# Negative-ion metabolites in mouse Ift88-knockout kidney cells rescued with Ift88

Ift88 is an intraflagellar transport protein without which cells cannot assemble primary cilia. These mouse kidney cells are Ift88 knockouts re-expressing wild-type Ift88, the ciliated reference for the knockout. This panel captures acidic compounds such as free fatty acids, organic acids and coenzyme A species.

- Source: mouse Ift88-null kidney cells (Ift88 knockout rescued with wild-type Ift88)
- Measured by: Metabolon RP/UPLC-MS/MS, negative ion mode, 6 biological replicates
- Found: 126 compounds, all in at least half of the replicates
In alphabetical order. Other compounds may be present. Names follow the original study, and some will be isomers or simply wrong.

- 1-Carboxyethylleucine
- 12-HHTrE
- 13-HODE or 9-HODE
- 2'-AMP
- 2'-Deoxyuridine
- 2-Hydroxypalmitic acid
- 2-Hydroxystearic acid
- 2-Methylcitric acid or Homocitric acid
- 3'-AMP
- 3-Hydroxydodecanoic acid
- 3-Hydroxyisovaleric acid
- 3-Methyl-2-oxopentanoic acid
- 4-Hydroxyphenyllactic acid
- 4-Hydroxyphenylpyruvic acid
- 4-Methyl-2-oxopentanoic acid
- 4-Methylcatechol sulfate
- 4-Pyridoxic acid
- 5-Methyltetrahydrofolic acid
- Acetyl-CoA
- Aconitic acid
- Adenylosuccinic acid
- Azelaic acid
- Behenic acid (tentative)
- cAMP
- Citric acid
- CoA
- Deoxyguanosine — detected in 4 of 6
- Deoxyinosine
- Dephospho-CoA
- DHA
- dTMP
- EPA
- FA 12:1
- FA 14:1
- FA 17:0
- FA 17:1
- FA 18:3
- FA 19:0
- FA 19:1
- FA 20:0
- FA 20:1
- FA 20:2
- FA 20:3
- FA 22:1
- FA 22:2
- FA 22:3 (tentative)
- FA 22:4
- FA 22:5
- FA 24:6
- FA 6:0
- FA 7:0
- FAD
- Glycerol
- Glycochenodeoxycholic acid
- Guanosine
- Hippuric acid
- Histidine
- Hypoxanthine
- Indolelactic acid
- Inosine
- Isoleucylglycine
- Linoleic acid
- LPC 0:0/16:0 (tentative)
- LPE 18:0 (tentative)
- LPE 20:4 (tentative)
- LPG 16:0 (tentative)
- LPG 18:0
- LPI 16:0 (tentative)
- LPI 18:2 (tentative)
- LPS 16:0 (tentative) — detected in 5 of 6
- Malic acid
- Mead acid
- MG 14:0
- MG 15:0
- MG 16:0
- MG 16:1 (tentative)
- MG 17:1 (tentative)
- MG 18:1
- MG 18:2
- MG 20:3
- MG 20:3 (tentative)
- MG 20:4
- MG 20:5 (tentative)
- MG 22:6
- MG 22:6 (tentative)
- Myristic acid
- N-Acetylalanine
- N-Acetylmethionine
- N-Acetylphenylalanine
- N-Acetylthreonine
- N-Acetylvaline
- N-delta-Acetylornithine
- N-Formylmethionine
- N-Stearoyltaurine
- N6-Acetyllysine
- NAD+
- Nervonic acid (tentative)
- Nonadecanoic acid
- O-Sulfotyrosine
- Oleic acid or Vaccenic acid
- Palmitic acid
- Palmitoleic acid
- Pantetheine
- Pentadecanoic acid
- Phenol sulfate
- Phenyllactic acid
- Phosphoenolpyruvic acid
- Phosphopantetheine
- Prostaglandin E2
- Prostaglandin F2alpha
- Pseudouridine
- Pyridoxal 5'-phosphate
- Pyridoxine
- Pyroglutamic acid
- S-Adenosylhomocysteine
- Sedoheptulose 7-phosphate
- Stearic acid
- Sulfate (tentative)
- Taurochenodeoxycholic acid
- Thymidine
- Thymine
- Tyrosylglycine
- UDP-glucuronic acid
- Uridine
- Xanthosine
- Xanthosine 5'-monophosphate

Free fatty acids and monoacylglycerols are prominent, alongside CoA, acetyl-CoA and citric acid cycle intermediates. Eicosanoids including prostaglandin E2, prostaglandin F2alpha and 12-HHTrE indicate cyclooxygenase activity. Bile acid conjugates likely come from serum in the culture medium.